CAR 20:1

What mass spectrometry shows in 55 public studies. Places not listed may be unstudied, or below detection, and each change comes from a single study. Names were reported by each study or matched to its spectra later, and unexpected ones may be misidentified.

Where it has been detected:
liver (Mus musculus); 6 studies
blood plasma (Mus musculus); 5 studies
cerebral cortex (Mus musculus); 4 studies
brain (Mus musculus); 3 studies
heart (Mus musculus); 3 studies
liver (Rattus norvegicus); 3 studies
blood (Homo sapiens); 2 studies
blood plasma (Homo sapiens); 2 studies
left ventricle (Homo sapiens); 2 studies
blood serum (Homo sapiens); 2 studies
ear skin (Mus musculus); 2 studies
feces (Mus musculus); 2 studies
skeletal muscle (Mus musculus); 2 studies
CD8 T cells (Mus musculus); 2 studies
basal ganglia (Mus musculus); 2 studies
cerebellum (Mus musculus); 2 studies
hippocampus (Mus musculus); 2 studies
hypothalamus (Mus musculus); 2 studies
medulla (Mus musculus); 2 studies
midbrain (Mus musculus); 2 studies
olfactory bulb (Mus musculus); 2 studies
pons (Mus musculus); 2 studies
thalamus (Mus musculus); 2 studies
lung (Mus musculus); 2 studies
hippocampus (Rattus norvegicus); 2 studies
blood plasma (Rattus norvegicus); 2 studies
skeletal muscle (Danio rerio); 1 study
embryo (Danio rerio); 1 study
glioma neurospheres (Homo sapiens); 1 study
GSC 8-11 cells (Homo sapiens); 1 study
jejunum lumen (Homo sapiens); 1 study
HCT116 cells (Homo sapiens); 1 study
bone (Homo sapiens); 1 study
intestinal lumen (Homo sapiens); 1 study
stool (Homo sapiens); 1 study
HCT116 spheroids (Homo sapiens); 1 study
HT-29 spheroids (Homo sapiens); 1 study
CAL-120 cells (Homo sapiens); 1 study
HCC1806 cells (Homo sapiens); 1 study
Hs 578T cells (Homo sapiens); 1 study
MCF7 cells (Homo sapiens); 1 study
MDA-MB-231 cells (Homo sapiens); 1 study
MDA-MB-468 cells (Homo sapiens); 1 study
SUM159PT cells (Homo sapiens); 1 study
BT-474 cells (Homo sapiens); 1 study
temporal cortex (Brodmann area 38) (Homo sapiens); 1 study
juvenile whole animal (Metacarcinus magister); 1 study
adrenal gland (Mus musculus); 1 study
brown adipose tissue (Mus musculus); 1 study
eye (Mus musculus); 1 study
kidney (Mus musculus); 1 study
small intestine (Mus musculus); 1 study
testis (Mus musculus); 1 study
bone marrow (Mus musculus); 1 study
soleus muscle (Mus musculus); 1 study
blood serum (Mus musculus); 1 study
epididymal adipose tissue (Mus musculus); 1 study
small intestine contents (Mus musculus); 1 study
retina (Mus musculus); 1 study
intestinal epithelial cells (Mus musculus); 1 study
lung (Mus musculus with Mycobacterium tuberculosis); 1 study
adipose tissue (Mus musculus); 1 study
inguinal adipose tissue (Mus musculus); 1 study
perigonadal adipose tissue (Mus musculus); 1 study
bone marrow-derived macrophages (Mus musculus); 1 study
intestine (Rattus norvegicus); 1 study
heart (Rattus norvegicus); 1 study
kidney (Rattus norvegicus); 1 study
lung (Rattus norvegicus); 1 study

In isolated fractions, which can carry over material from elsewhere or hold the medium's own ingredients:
BT-474 cells, culture medium (Homo sapiens); 1 study
frontal cortex, extracellular vesicles (Homo sapiens); 1 study

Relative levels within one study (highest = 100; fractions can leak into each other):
Mus musculus: medulla 100, pons 96, thalamus 90, cerebellum 64, down to olfactory bulb 21

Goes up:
serum of male student race walkers; immediately after race walking vs before exercise: 1.7-fold (n=19)
human BT-474 breast cancer cells (intracellular metabolites); 40 uM Fasnall vs untreated: 2.1-fold (n=3)
CD8 T cells purified from mice 7 days after bone marrow transplantation; graft-versus-host disease vs control: 2-fold (n=3)
ear skin of mice at 10 weeks of age; Spade vs wild type at 10 weeks: 2.1-fold (n=3)
glioma tumor neurospheres grown in culture; IDH1 knockdown vs no knockdown: 3.2-fold (n=5)
human HCT 116 colon carcinoma cells; outer layer of 3D spheroid vs 2D monolayer: 11-fold (n=4)
intestinal epithelial cells from the proximal small intestine of adult Dars2 fl/fl mice; Dars2 knockout vs control, both Dars2 fl/fl mice given tamoxifen: 80-fold (n=8)
intestine of rats after sham surgery; glycerol trioleate gavage vs water gavage, both after sham surgery: 1.9-fold (n=8)
liver of 8-10 week old male C57BL/6J mice; Fads2 knockout vs wild type: 5.9-fold (n=3)
liver of male obese-prone CD Sprague Dawley rats fed a high-fat/high-sucrose diet; GalNAc-siChREBP vs GalNAc-siCtrl: 3.3-fold (n=4)
lung of adult female BALB/c mice; 12 weeks after Mycobacterium tuberculosis infection vs uninfected: 1.5-fold (n=5)

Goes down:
blood plasma of LDLR-/- mice fed a high-fat high-sucrose diet; caloric restriction vs no restriction: 2.1-fold (n=5)
human BT-474 breast cancer cells (intracellular metabolites); 5 uM Fasnall vs untreated: 1.5-fold (n=3)
ear skin of mice at 8 weeks of age; Spade vs wild type at 8 weeks: 1.8-fold (n=4)
human GSC 8-11 glioblastoma stem-like cells; ACADM knockdown (shACADM4) vs scrambled shRNA: 3.3-fold (n=4, technical repeats)
human GSC 8-11 glioma stem cells; ACADM shRNA knockdown vs scrambled shRNA: 2.4-fold (n=4, technical repeats)
human HCT 116 colorectal cancer spheroids; cerulenin (IC50, 48 h) vs control: 1.8-fold (n=5)
liver of female fat-1 transgenic mice fed a high-fat diet; ethanol binge (5 g/kg, 9 h) vs saline, fat-1 mice on a high-fat diet: 2.3-fold (n=7)

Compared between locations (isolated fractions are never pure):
brain regions of 92-week-old wild-type C57BL/6N mice; cerebellum vs cerebral cortex: 1.6-fold higher (n=16)